== Danio rerio itsn1 Intersectin-1 ==

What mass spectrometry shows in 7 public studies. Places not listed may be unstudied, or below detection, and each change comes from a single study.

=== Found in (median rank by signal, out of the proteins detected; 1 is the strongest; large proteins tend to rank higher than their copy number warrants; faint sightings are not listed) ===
- sperm — rank 990 of 4700 (1 study)
- embryo — rank 1500 of 7700 (1 study)
- ventricle — rank 1900 of 5000 (1 study)
- atrium — rank 2100 of 5300 (1 study)
- larva — rank 2700 of 6000 (1 study)
- PAC2 cells — rank 2800 of 6400 (1 study)
- larval trunk — rank 2700 of 5700 (1 study)
- liver — rank 3000 of 5200 (1 study)

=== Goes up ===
- day 28 (late stationary phase) vs day 4 (early exponential phase), in zebrafish PAC2 embryonic cell line cultured cells: 1.8× (n=3)
- day 18 (early stationary phase) vs day 7 (mid-exponential phase), in zebrafish PAC2 embryonic cell line cultured cells: 1.7× (n=3)